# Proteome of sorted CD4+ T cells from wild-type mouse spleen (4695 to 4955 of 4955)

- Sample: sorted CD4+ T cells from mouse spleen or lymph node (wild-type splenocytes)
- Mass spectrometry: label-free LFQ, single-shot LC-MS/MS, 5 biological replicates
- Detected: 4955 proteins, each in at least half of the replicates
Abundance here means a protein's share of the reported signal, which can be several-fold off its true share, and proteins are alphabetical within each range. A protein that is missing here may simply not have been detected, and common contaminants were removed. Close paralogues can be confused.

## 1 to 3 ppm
Gene,Protein name
Aars2,"Alanine--tRNA ligase, mitochondrial"
Adat3,Probable inactive tRNA-specific adenosine deaminase-like protein 3
Agpat4,1-acyl-sn-glycerol-3-phosphate acyltransferase delta
Ahnak2,AHNAK nucleoprotein 2
Alas2,"5-aminolevulinate synthase, erythroid-specific, mitochondrial"
Aplf,Aprataxin and PNK-like factor
Asdurf,Asnsd1 upstream reading frame
Atg2b,Autophagy-related protein 2 homolog B
Atn1,Atrophin-1
Aven,Cell death regulator Aven
Bcl2l11,Bcl-2-like protein 11
Bcl3,B-cell lymphoma 3 protein homolog
Bltp3b,Bridge-like lipid transfer protein family member 3B
Bnip2,BCL2/adenovirus E1B 19 kDa protein-interacting protein 2
Braf,Serine/threonine-protein kinase B-raf
Capn7,Calpain-7
Cd69,Early activation antigen CD69
Cdc34,Ubiquitin-conjugating enzyme E2 R1
Cfap36,Cilia- and flagella-associated protein 36
Chek2,Serine/threonine-protein kinase Chk2
Ctu1,Cytoplasmic tRNA 2-thiolation protein 1
Dag1,Dystroglycan 1
Dcakd,Dephospho-CoA kinase domain-containing protein
Ddx59,Probable ATP-dependent RNA helicase DDX59
Dicer1,Endoribonuclease Dicer
Eeig1,Early estrogen-induced gene 1 protein
Ehhadh,Peroxisomal bifunctional enzyme
Eif2ak4,eIF-2-alpha kinase GCN2
Elp6,Elongator complex protein 6
Emc3,ER membrane protein complex subunit 3
Erc1,ELKS/Rab6-interacting/CAST family member 1
Fahd1,"Oxaloacetate tautomerase FAHD1, mitochondrial"
Fam168a,Protein FAM168A
Far1,Fatty acyl-CoA reductase 1
Fmod,Fibromodulin
Foxp4,Forkhead box protein P4
Gga3,ADP-ribosylation factor-binding protein GGA3
H2-Eb1,"H-2 class II histocompatibility antigen, E-Q beta chain"
Haus4,HAUS augmin-like complex subunit 4
Hax1,HCLS1-associated protein X-1
Hebp1,Heme-binding protein 1
Ids,Iduronate 2-sulfatase
Ier3ip1,Immediate early response 3-interacting protein 1
Ifi207,Interferon activated gene 207
Il4i1,L-amino-acid oxidase
Iqsec1,IQ motif and SEC7 domain-containing protein 1
Itga2b,Integrin alpha-IIb
Itgb1bp1,Integrin beta-1-binding protein 1
Kat2b/Kat2a,Histone acetyltransferase KAT2B
Kat5,Histone acetyltransferase KAT5
Kif15,Kinesin-like protein KIF15
Kif4,Chromosome-associated kinesin KIF4
Kin,DNA/RNA-binding protein KIN17
Klf3,Krueppel-like factor 3
Lgmn,Legumain
Map2,Microtubule-associated protein
Mark3/Mark1,MAP/microtubule affinity-regulating kinase 3
Med13,Mediator of RNA polymerase II transcription subunit 13
Mettl5,rRNA N(6)-adenosine-methyltransferase METTL5
Morc2a,ATPase MORC2A
Mphosph8,M-phase phosphoprotein 8
Mrpl42,Large ribosomal subunit protein mL42
Mtch1,Mitochondrial carrier homolog 1
Mtm1,Myotubularin
Naa16,"N-alpha-acetyltransferase 16, NatA auxiliary subunit"
Ncoa1,Nuclear receptor coactivator 1
Nde1,Nuclear distribution protein nudE homolog 1
Nmd3,60S ribosomal export protein NMD3
Nop53,Ribosome biogenesis protein NOP53
Nudt7,Peroxisomal coenzyme A diphosphatase NUDT7
Nusap1,Nucleolar and spindle-associated protein 1
Orc4,Origin recognition complex subunit 4
P01646,Ig kappa chain V-V region HP 123E6
Pag1,Phosphoprotein associated with glycosphingolipid-enriched microdomains 1
Parp4,Protein mono-ADP-ribosyltransferase PARP4
Paxip1,PAX-interacting protein 1
Pdxp,Chronophin
Phospho1,Phosphoethanolamine/phosphocholine phosphatase
Pla2g15,Lysosomal phospholipase A and acyltransferase
Plekha5,"Pleckstrin homology domain containing, family A member 5"
Pms2,Mismatch repair endonuclease PMS2
Pot1,Protection of telomeres protein 1
Q80X32,UPF0461 protein C5orf24 homolog
Rabep1,Rab GTPase-binding effector protein 1
Rai1,Retinoic acid-induced protein 1
Ralgapa1,Ral GTPase-activating protein subunit alpha-1
Rapgef1,CRK SH3-binding GNRP
Rcn3,Reticulocalbin-3
Renbp,N-acylglucosamine 2-epimerase
Rps6kb1,Ribosomal protein S6 kinase beta-1
Rrm2,Ribonucleoside-diphosphate reductase subunit M2
Shtn1,Shootin-1
Slc12a6,Solute carrier family 12 member 6
Slc25a10,Mitochondrial dicarboxylate carrier
Slc33a1,Acetyl-coenzyme A transporter 1
Slc7a6os,Probable RNA polymerase II nuclear localization protein SLC7A6OS
Smg8,Nonsense-mediated mRNA decay factor SMG8
Smim20,Small integral membrane protein 20
Snx17,Sorting nexin-17
Sptb,"Spectrin beta chain, erythrocytic"
Ssh1,Protein phosphatase Slingshot homolog 1
Stk3,Serine/threonine-protein kinase 3
Sun1,SUN domain-containing protein 1
Taf9b,Transcription initiation factor TFIID subunit 9B
Tbx21,T-box transcription factor TBX21
Tceal3/Tceal5,Transcription elongation factor A protein-like 3
Tcirg1,V-type proton ATPase subunit a
Tespa1,Protein TESPA1
Tm9sf4,Transmembrane 9 superfamily member 4
Tnfrsf18,Tumor necrosis factor receptor superfamily member 18
Trmt10a,tRNA methyltransferase 10 homolog A
Tsen54,tRNA-splicing endonuclease subunit Sen54
Tspan13,Tetraspanin-13
Tst,Thiosulfate sulfurtransferase
Ttf1,Transcription termination factor 1
Tyms,Thymidylate synthase
Ulk3,Serine/threonine-protein kinase ULK3
Uqcc2,Ubiquinol-cytochrome c reductase complex assembly factor 2
Usp34,Ubiquitin carboxyl-terminal hydrolase 34
Vars2,"Valine--tRNA ligase, mitochondrial"
Wdr90,WD repeat-containing protein 90
Wwp2,NEDD4-like E3 ubiquitin-protein ligase WWP2
Zc3h12d,Zinc finger CCCH type containing 12D
Zfpm1,Zinc finger protein ZFPM1
Zfyve19,Abscission/NoCut checkpoint regulator
Znf655,Zinc finger protein 655
Zwilch,Protein zwilch homolog

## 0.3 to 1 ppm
Gene,Protein
Adat1,tRNA-specific adenosine deaminase 1
Adcy7,Adenylate cyclase type 7
Alcam,CD166 antigen
Alg11,"GDP-Man:Man(3)GlcNAc(2)-PP-Dol alpha-1,2-mannosyltransferase"
Alox5ap,Arachidonate 5-lipoxygenase-activating protein
Ankrd27,Ankyrin repeat domain-containing protein 27
Apoa1,Apolipoprotein A-I
Arap2,"Arf-GAP with Rho-GAP domain, ANK repeat and PH domain-containing protein 2"
Arid3a,AT-rich interactive domain-containing protein 3A
Asns,Asparagine synthetase [glutamine-hydrolyzing]
Atp2b4,Plasma membrane calcium-transporting ATPase 4
Bcl11a,BCL11 transcription factor A
Bcl2l14,Apoptosis facilitator Bcl-2-like protein 14
Bcs1l,Mitochondrial chaperone BCS1
Blk,Tyrosine-protein kinase Blk
Bst2,Bone marrow stromal antigen 2
Cacul1,CDK2-associated and cullin domain-containing protein 1
Ccdc69,Coiled-coil domain-containing protein 69
Cd22,B-cell receptor CD22
Cdan1,Codanin-1
Cemip2,Cell surface hyaluronidase
Cenpu,Centromere protein U
Chtf18,Chromosome transmission fidelity protein 18 homolog
Cip2a,Protein CIP2A
Clasp1,CLIP-associating protein 1
Cobll1,Cordon-bleu protein-like 1
Ctsw,Cathepsin W
Cxcr2,C-X-C chemokine receptor type 2
Cyp4f3,Cytochrome P450 4F3
Cyp51a1,Lanosterol 14-alpha demethylase
Dhrs11,Dehydrogenase/reductase SDR family member 11
Dhx34,Probable ATP-dependent RNA helicase DHX34
Drosha,Ribonuclease 3
Fam169b,Protein FAM169B
Fars2,"Phenylalanine--tRNA ligase, mitochondrial"
Fcf1,rRNA-processing protein FCF1 homolog
Fcgr4,Low affinity immunoglobulin gamma Fc region receptor III-A
Fchsd1,F-BAR and double SH3 domains protein 1
Fcrla,Fc receptor-like A
Fmc1,Protein FMC1 homolog
Fmo5,Flavin-containing monooxygenase 5
Gas7,Growth arrest-specific protein 7
Hdac6,Protein deacetylase HDAC6
Hpx,Hemopexin
Ifit1bl1,Interferon induced protein with tetratricpeptide repeats 1B like 1
Igkv1-135,Immunoglobulin kappa variable 1-135
Irf5,Interferon regulatory factor 5
Irgq,Immunity-related GTPase family Q protein
Klhdc3,Kelch domain-containing protein 3
Krt7,"Keratin, type II cytoskeletal 7"
Lcor,Ligand dependent nuclear receptor corepressor
Lonp2,"Lon protease homolog 2, peroxisomal"
Lpcat2,Lysophosphatidylcholine acyltransferase 2
Lpgat1,Acyl-CoA:lysophosphatidylglycerol acyltransferase 1
Lpp,Lipoma-preferred partner homolog
Lsm10,U7 snRNA-associated Sm-like protein LSm10
Lsm14b,Protein LSM14 homolog B
Ly6d,Lymphocyte antigen 6D
Map3k4,Mitogen-activated protein kinase kinase kinase 4
Map7d1,MAP7 domain-containing protein 1
Mettl23,Histone-arginine methyltransferase METTL23
Mfge8,Lactadherin
Mgat1,"Alpha-1,3-mannosyl-glycoprotein 2-beta-N-acetylglucosaminyltransferase"
Micu2,"Calcium uptake protein 2, mitochondrial"
Mis18bp1,Mis18-binding protein 1
Mpg,DNA-3-methyladenine glycosylase
Myh10,Myosin-10
Noa1,Nitric oxide-associated protein 1
Nras,GTPase NRas
Obi1,ORC ubiquitin ligase 1
Pbk,Lymphokine-activated killer T-cell-originated protein kinase
Pdcl,Phosducin-like protein
Peak1,Inactive tyrosine-protein kinase PEAK1
Pex11b,Peroxisomal membrane protein 11B
Pf4,Platelet factor 4
Phyh,"Phytanoyl-CoA dioxygenase, peroxisomal"
Pip5k1a,Phosphatidylinositol 4-phosphate 5-kinase type-1 alpha
Pklr,Pyruvate kinase PKLR
Pla2g7,Platelet-activating factor acetylhydrolase
Polr3e,DNA-directed RNA polymerase III subunit RPC5
Pop4,Ribonuclease P protein subunit p29
Prrc2b,Protein PRRC2B
Prxl2a,Peroxiredoxin-like 2A
Ralb,Ras-related protein Ral-B
Rdh12,Retinol dehydrogenase 12
S100a1,Protein S100-A1
Sema4a,Semaphorin-4A
Serpinb2,"Plasminogen activator inhibitor 2, macrophage"
Sidt2,SID1 transmembrane family member 2
Sipa1l1,Signal-induced proliferation-associated 1-like protein 1
Slc2a1,"Solute carrier family 2, facilitated glucose transporter member 1"
Smg5,Nonsense-mediated mRNA decay factor SMG5
Soat1,Sterol O-acyltransferase 1
Sorl1,Sortilin-related receptor
Spg7,Mitochondrial inner membrane m-AAA protease component paraplegin
Spock2,Testican-2
St3gal1,"CMP-N-acetylneuraminate-beta-galactosamide-alpha-2,3-sialyltransferase 1"
Sumf2,Inactive C-alpha-formylglycine-generating enzyme 2
Tex2,Testis-expressed protein 2
Tfb1m,"Dimethyladenosine transferase 1, mitochondrial"
Tipin,TIMELESS-interacting protein
Tk1,"Thymidine kinase, cytosolic"
Tyk2,Non-receptor tyrosine-protein kinase TYK2
Ubac1,Ubiquitin-associated domain-containing protein 1
Vcam1,Vascular cell adhesion protein 1
Whr1,Winged helix repair factor 1
Zc3h12a,Endoribonuclease ZC3H12A
Zc3hav1l,Zinc finger CCCH-type antiviral protein 1-like
Zdhhc13,Palmitoyltransferase ZDHHC13
Zeb2,Zinc finger E-box-binding homeobox 2
Zfyve26,Zinc finger FYVE domain-containing protein 26
Zhx1,Zinc fingers and homeoboxes protein 1
Zmat1,Zinc finger matrin-type protein 1
Znf146,Zinc finger protein OZF
Znf526,Zinc finger protein 526
Znf668,Zinc finger protein 668
Znf687,Zinc finger protein 687
Znf771,Zinc finger protein 771

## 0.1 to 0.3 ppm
Gene,Protein
Agl,Glycogen debranching enzyme
Dnajb12,DnaJ homolog subfamily B member 12
Golim4,Golgi integral membrane protein 4
Hemgn,Hemogen
Herc3,Hect domain and RLD 3
Irak2,Interleukin-1 receptor-associated kinase-like 2
Klhl25,Kelch-like protein 25
Mmp8,Neutrophil collagenase
Myof,Myoferlin
Plg,Plasminogen
Pram1,PML-RARA-regulated adapter molecule 1
Septin5,Septin-5
Tdrd3,Tudor domain-containing protein 3
Tmem192,Transmembrane protein 192
Znf319,Zinc finger protein 319

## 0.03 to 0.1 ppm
Gene,Description
Tcn2,Transcobalamin-2